Replication factor A protein 3, putative (PF3D7_1442100) in Plasmodium falciparum [C6S3I6]

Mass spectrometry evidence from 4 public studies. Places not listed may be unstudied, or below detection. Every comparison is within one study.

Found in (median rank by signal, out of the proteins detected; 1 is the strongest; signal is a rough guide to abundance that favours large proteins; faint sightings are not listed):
- asexual blood stage (Plasmodium falciparum with Homo sapiens): rank 700 of 5900 (1 study)
- gametocytes: rank 1200 of 4300 (1 study)
- cultured cells: rank 1700 of 3800 (2 studies, 1000 to 2400)

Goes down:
- DPL deletion vs wild type, day 9 [Plasmodium falciparum IGP2 gametocytes in cultured human red blood cells]: 2.6x (n=4)
- DPL deletion vs wild type, day 12 [Plasmodium falciparum IGP2 gametocytes in cultured human red blood cells]: 4x (n=4)

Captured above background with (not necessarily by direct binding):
- PfSAMS-GFP-BirA pull-down vs wild-type NF54 control pull-down [streptavidin pull-downs from schizont-stage Plasmodium falciparum NF54 parasites cultured in human erythrocytes]: 5x (n=3)